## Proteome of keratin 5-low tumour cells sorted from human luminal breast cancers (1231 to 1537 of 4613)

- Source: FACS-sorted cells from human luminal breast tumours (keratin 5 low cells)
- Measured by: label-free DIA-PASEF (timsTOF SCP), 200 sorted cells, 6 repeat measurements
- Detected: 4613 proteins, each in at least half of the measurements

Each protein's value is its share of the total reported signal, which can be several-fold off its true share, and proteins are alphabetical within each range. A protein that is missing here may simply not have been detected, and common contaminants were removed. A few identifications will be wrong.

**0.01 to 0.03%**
- AAAS
- ADH5
- AGK
- AHCYL2
- ALDH16A1
- ALG2
- ANXA11
- ANXA3
- AP2B1
- API5
- APOH
- ARF5
- ARFGAP2
- ARMCX3
- ATP2A1
- ATP2A3
- ATP6AP1
- ATP6V1E1
- ATP6V1G1
- BOLA2
- BST2
- CA12
- CA2
- CCDC47
- CCT4
- CHD2
- CHLSN
- CHTOP
- CLPX
- CLTB
- CNBP
- CNN3
- CNPY2
- COA7
- COPE
- COQ7
- CORO1B
- COX20
- CPSF2
- CPSF7
- CRABP2
- CSE1L
- CSTF2
- CYP51A1
- DAP3
- DDB1
- DDX42
- DUT
- ECI2
- EIF2S1
- EIF4G1
- EIF5
- ELOVL5
- ENDOG
- ERMP1
- ESYT2
- F11R
- FAM120A
- FARSB
- FECH
- FKBP3
- FYTTD1
- GATAD2B
- GLUL
- GLYR1
- GMPS
- GPI
- GPX4
- GSR
- GSS
- GSTO1
- HARS2
- HDAC7
- HEBP1
- HSD17B12
- ITGB1
- KPNA5
- LASP1
- LRBA
- LRRC47
- MAGED2
- MAT2A
- MFAP1
- MPST
- MRE11
- MRPL2
- MRPL4
- MRPS25
- MRPS5
- MYBBP1A
- NAGK
- NARS2
- NBN
- NCEH1
- NDUFA5
- NDUFC2
- NFIA
- NSUN2
- NUP107
- OLA1
- PC
- PES1
- PGLS
- PLEKHA6
- PLEKHF2
- PLG
- PMM2
- PNPO
- PON2
- PPP1CA
- PPP2CB
- PRPS1L1
- PRXL2A
- PSMA5
- PSMC6
- PSMD13
- PSMD2
- PSMD5
- RAB10
- RAB21
- RAB8A
- RABAC1
- RABL3
- RDH13
- RDH14
- RER1
- RPA2
- RPL7L1
- RPRD1B
- RPS4Y1
- RRP9
- SCAMP2
- SEC14L2
- SLC25A22
- SLTM
- SMPDL3B
- SMU1
- SPTLC1
- SRSF10
- STIP1
- STUB1
- SUMF2
- TAF6
- TCEA1
- TCOF1
- TF
- TIMM10B
- TIMM50
- TLE3
- TM9SF2
- TM9SF4
- TMCO1
- TMED1
- TPM3
- TRA2A
- TRAPPC3
- TRMT112
- TSFM
- TXNDC17
- TXNRD2
- U2SURP
- VCL
- VKORC1L1
- VWA8
- WDR18
- XAB2
- XPO1
- YIPF4
- ZFPL1
- ZMPSTE24
- ZNF326

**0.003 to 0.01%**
- ABCF1
- AGPAT1
- ALDH3A2
- ALDH5A1
- ANP32B
- AP1G2
- AP2A2
- ARMC8
- ARPC5
- ATAD3C
- ATP13A1
- BOP1
- BSG
- BZW2
- CAPN2
- CD2BP2
- CDK5RAP3
- CDKN2AIP
- CGN
- CHID1
- CHMP4B
- CMBL
- CPD
- CSTF1
- CTBP1
- CTNNBL1
- DCTPP1
- DDX27
- DNASE2
- ECHDC3
- EIF3B
- EIF3D
- EIF4E
- ENDOD1
- ETF1
- FABP5
- FAH
- FARS2
- FKBP10
- FLOT2
- GBA1
- GCHFR
- GCN1
- GGCT
- GIT2
- GLRX5
- GPD1L
- HAGH
- HID1
- HTATSF1
- ITIH2
- KARS1
- KIAA1217
- KLHL7
- LIG3
- LSM4
- MAIP1
- MAPK1
- MAPRE1
- MBD2
- ME2
- MRPL16
- MRPL18
- MRPL22
- MRPS27
- MRPS34
- MRRF
- MTHFD2
- MYADM
- NDUFB5
- NOMO2
- NQO1
- NUDC
- NUDCD1
- NUDT16L1
- NUP153
- NUP214
- NUP88
- PAFAH1B1
- PCBD1
- PCYT1A
- PDLIM5
- PKP2
- POLDIP3
- POLR2B
- PPIE
- PPIH
- PPOX
- PPP1R13L
- PRKAR2B
- PRMT5
- PSMA2
- PSMB1
- PSMC4
- PSMD3
- PSMD9
- RAD21
- RBM10
- RBM47
- RRP12
- S100A9
- S100P
- SEC63
- SEPTIN8
- SERPINA1
- SIGMAR1
- SLC25A11
- SLC2A1
- SLC35B2
- SMARCB1
- SMS
- SPCS3
- SPTBN2
- STBD1
- SUPT16H
- SYNE2
- TARDBP
- TBC1D24
- TBRG4
- THOC5
- THUMPD1
- TIMM23
- TMLHE
- TRIM27
- UACA
- UBE2M
- UQCC3
- USP28
- USP5
- UTP14A
- VAMP8
- WDR5
- YTHDC1
- YWHAH
- ZC3H13
- ZFP36L2